Gallus gallus TAMM41 (Phosphatidate cytidylyltransferase, mitochondrial) [E1BUW5]

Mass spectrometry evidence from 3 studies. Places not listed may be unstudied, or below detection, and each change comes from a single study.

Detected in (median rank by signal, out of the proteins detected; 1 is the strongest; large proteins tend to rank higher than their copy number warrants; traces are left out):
- chondrogenic micromass culture | no. 3400 of 5900 (1 study)
- DT40 cells | no. 4200 of 6100 (1 study)

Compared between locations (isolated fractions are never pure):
- migrasomes (trypsin) vs cell body [Gallus gallus embryo cells]: 2x higher (n=2)